# Gpr108, Protein GPR108 in Mus musculus

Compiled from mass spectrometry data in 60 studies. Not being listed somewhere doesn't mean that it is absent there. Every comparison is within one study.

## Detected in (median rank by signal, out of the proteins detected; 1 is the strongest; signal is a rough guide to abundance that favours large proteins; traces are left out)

* pancreas | rank 1400 of 7400 (2 studies)
* muscle-tendon junction | rank 1600 of 3400 (1 study)
* submandibular gland | rank 1800 of 3900 (1 study)
* spermatogonia | rank 2500 of 7300 (1 study)
* sublingual gland | rank 2100 of 3900 (1 study)
* fibroblasts | rank 2600 of 4800 (1 study)
* round spermatids | rank 3000 of 6100 (2 studies, 2300 to 3600)
* cardiomyocytes | rank 2800 of 5500 (1 study)
* colon epithelium (Mus musculus with Citrobacter rodentium) | rank 3000 of 6300 (1 study)
* testis | rank 2800 of 5100 (2 studies, 1200 to 4400)
* retina | rank 3400 of 7300 (1 study)
* spinal cord macrophages | rank 3600 of 8400 (1 study)
* proximal colon | rank 3100 of 5900 (1 study)
* sperm | rank 2700 of 4200 (1 study)
* pancreatic islets | rank 3800 of 8400 (3 studies, 3800 to 5100)
* intestinal epithelial cells | rank 3600 of 7300 (1 study)
* distal colon | rank 3300 of 6000 (1 study)
* colon epithelial cells | rank 3600 of 6800 (3 studies, 1900 to 3600)
* J774A.1 cells | rank 3400 of 5900 (1 study)
* femur | rank 3500 of 6200 (1 study)
* IMG microglial cells | rank 4000 of 7800 (2 studies, 3700 to 4400)
* B16-F10 cells | rank 4000 of 7400 (1 study)
* RAW264.7 cells | rank 3700 of 6200 (1 study)
* spleen | rank 4400 of 8200 (2 studies, 3200 to 5600)
* brown adipose tissue | rank 3900 of 6100 (3 studies, 2000 to 5100)
* colon | rank 4900 of 8800 (3 studies, 3600 to 6300)
* hepatoma cells | rank 4800 of 8600 (1 study)
* pelvis | rank 4100 of 6100 (1 study)
* embryonic fibroblasts | rank 4700 of 8300 (4 studies, 1700 to 6000)
* stomach | rank 4600 of 7700 (1 study)
* forearm bone | rank 4300 of 6400 (1 study)
* forebrain | rank 4700 of 7600 (1 study)
* thoracic aorta | rank 4800 of 7900 (1 study)
* microglia | rank 5100 of 8500 (2 studies, 5000 to 5100)
* liver sinusoidal endothelial cells | rank 4500 of 6500 (1 study)
* B cells | rank 4900 of 7500 (1 study)
* pancreatic cancer cells | rank 4800 of 7100 (1 study)
* ovary | rank 5300 of 7900 (1 study)
* kidney glomerulus | rank 5600 of 8800 (1 study)
* dorsal root ganglion | rank 5200 of 7600 (2 studies, 3600 to 6800)
* lung | rank 6000 of 9700 (1 study)
* liver | rank 6300 of 11000 (1 study)
* visceral adipose tissue | rank 5900 of 8700 (1 study)
* kidney | rank 6500 of 11000 (1 study)
* subcutaneous adipose tissue | rank 5900 of 8700 (1 study)
* brain | rank 6900 of 10000 (2 studies, 6500 to 7300)

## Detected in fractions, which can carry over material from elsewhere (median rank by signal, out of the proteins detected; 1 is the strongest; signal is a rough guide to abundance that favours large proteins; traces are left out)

* bone marrow, membranes | rank 2200 of 8500 (1 study)

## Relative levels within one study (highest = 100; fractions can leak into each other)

* fractions of 4T1 cells: 2800 g pellet 100, motile vesicles 62, large extracellular vesicles 29, small extracellular vesicles 25, down to blebbisomes 20

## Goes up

* EpCAM+ colonic epithelial cells sorted from distal colon of C57BL/6 mice | wild-type C. rodentium-attached cells (6 dpi) vs uninfected | 1.7-fold (n=3)
* EpCAM+ colonic epithelial cells sorted from distal colon of C57BL/6 mice | CRM12 C. rodentium-attached cells (6 dpi) vs uninfected | 1.8-fold (n=3)
* cultured primary mouse mast cells | IgE and IL-4 vs untreated | 1.8-fold (n=4)
* mouse embryonic fibroblast (MEF) cells | osmotic stress (sucrose 450 mosm/L, 24 h) vs control medium, both Bpgm knockdown | 2.8-fold (n=5)
* sorted male germ cells from mouse testis | early pachytene vs zygotene spermatocytes | 2.6-fold (n=3)
* subcutaneous white adipose tissue of male C57BL/6J mice | cold (5 °C) vs thermoneutral (30 °C), 3 weeks | 1.7-fold (n=5)
* testes of adult mice | Mov10l1 conditional knockout vs littermate control | 1.9-fold (n=5)

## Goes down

* allograft tumors of mouse melanoma cells grown in C57BL/6 mice | Ndufs4 knockout vs non-targeting control | 1.3-fold (n=4)
* small intestinal crypts of young mice | dietary restriction vs ad libitum feeding | 1.6-fold (n=4)

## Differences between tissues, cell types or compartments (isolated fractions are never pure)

* extracellular vesicles from mouse 4T1 breast cancer cells | MoVes vs small EVs | 2.8-fold higher (n=3)
* extracellular vesicles from mouse 4T1 breast cancer cells | MoVes vs large EVs | 1.8-fold higher (n=3)

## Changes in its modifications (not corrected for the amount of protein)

* T184 O-GalNAc glycosylation (Q91WD0): submandibular gland of six-month-old male mice | Galnt3 knockout vs wild type | 1.3-fold lower (n=2)